Title: Homo sapiens KCTD17 (BTB/POZ domain-containing protein KCTD17)

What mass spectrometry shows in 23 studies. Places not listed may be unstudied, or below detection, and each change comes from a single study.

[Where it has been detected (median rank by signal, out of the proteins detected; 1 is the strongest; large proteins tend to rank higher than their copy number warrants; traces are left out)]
HCT116 cells [rank 3800 of 6500 (2 studies, 3300 to 4400)]
HEK293T cells [rank 4500 of 7700 (4 studies, 3200 to 5500)]
MCF7 cells [rank 5100 of 8900 (1 study)]
SH-SY5Y cells [rank 5400 of 9400 (1 study)]
Merkel cell carcinoma xenograft tumor (Homo sapiens with Mus musculus) [rank 6100 of 11000 (1 study)]
iPSC-derived macrophages [rank 6300 of 9100 (1 study)]

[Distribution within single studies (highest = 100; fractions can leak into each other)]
NALM-6 cells 100, TALL-104 cells 81, MOLT-17 cells 65, CCRF-HSB-2 cells 63, down to HPB-ALL cells 20

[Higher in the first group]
5 µM FRB56 vs untreated [patient-derived GNS166 glioma stem cells cultured as adherent neural stem cell cultures]: 2.7× (n=4)
day 2 vs day 0 of neuronal differentiation [H9 human embryonic stem cells differentiating into induced neurons by NGN2 induction]: 1.3× (n=2)
day 8 vs day 0 of neuronal differentiation [H9 human embryonic stem cells differentiating into induced neurons by NGN2 induction]: 1.8× (n=2)
day 10 vs day 0 of neuronal differentiation [H9 human embryonic stem cells differentiating into induced neurons by NGN2 induction]: 2.2× (n=2)
day 12 vs day 0 of neuronal differentiation [H9 human embryonic stem cells differentiating into induced neurons by NGN2 induction]: 2× (n=2)
day 3 of neuronal differentiation vs undifferentiated iPSCs [human KOLF2.1J iPSCs differentiated into neurons in culture]: 3.8× (n=5)
day 10 of neuronal differentiation vs undifferentiated iPSCs [human KOLF2.1J iPSCs differentiated into neurons in culture]: 1.8× (n=5)
day 21 of neuronal differentiation vs undifferentiated iPSCs [human KOLF2.1J iPSCs differentiated into neurons in culture]: 1.7× (n=5)

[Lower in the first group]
A. baumannii outer membrane vesicles (100 μg/ml, 3 h) vs PBS [human A549 lung epithelial cells]: 1.5× (n=5)
Torin2 (24 h) vs DMSO [human HMC3 microglial cells]: 2.2× (n=3)
PHD2 and GSTP1 double knockout vs control [human HT29 colorectal cancer cells]: 1.5× (n=3)
5 uM brequinar (7 days) vs DMSO [human PaTu-8902 pancreatic cancer cells]: 1.7× (n=3)
EZH2 inhibitor vs DMSO [human SU-DHL-6 diffuse large B cell lymphoma cells]: 1.7× (n=4)
temozolomide for 3 days vs untreated [human U251 glioblastoma cells under continuous temozolomide treatment]: 1.7× (n=5)
temozolomide for 6 days vs untreated [human U251 glioblastoma cells under continuous temozolomide treatment]: 2.5× (n=5)
temozolomide for 10 days vs untreated [human U251 glioblastoma cells under continuous temozolomide treatment]: 1.8× (n=5)

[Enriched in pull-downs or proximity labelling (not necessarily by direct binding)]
AMP-Rlig1 pull-down vs bead control, menadione-treated cells [pull-downs with recombinant AMP-Rlig1 from lysates of human HEK293 Rlig1-knockout cells vs pull-downs with beads alone from lysates of human HEK293 Rlig1-knockout cells]: 6× (n=3)
K57A-Rlig1 pull-down vs bead control, menadione-treated cells [pull-downs with recombinant K57A-Rlig1 from lysates of human HEK293 Rlig1-knockout cells vs pull-downs with beads alone from lysates of human HEK293 Rlig1-knockout cells]: 2.7× (n=3)
FLAG-TTC30B pull-down vs untagged Cas9 control pull-down [anti-FLAG pull-downs from human HEK293T cells]: 2.8× (n=6)
FLAG-TTC30B pull-down vs untagged control [anti-FLAG pull-downs from human HEK293T cells, serum starved for 16 h]: 2.9× (n=6)

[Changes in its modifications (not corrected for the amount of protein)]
T129 phosphorylation (Q8N5Z5): DYRK1A(WT)-SFB overexpression vs parental [human RPE-1 retinal pigment epithelial cells]: 1.8× lower (n=4)
T129 phosphorylation (Q8N5Z5): kinase-dead DYRK1A(K188R)-SFB vs wild-type DYRK1A-SFB overexpression [human RPE-1 retinal pigment epithelial cells]: 1.8× higher (n=4)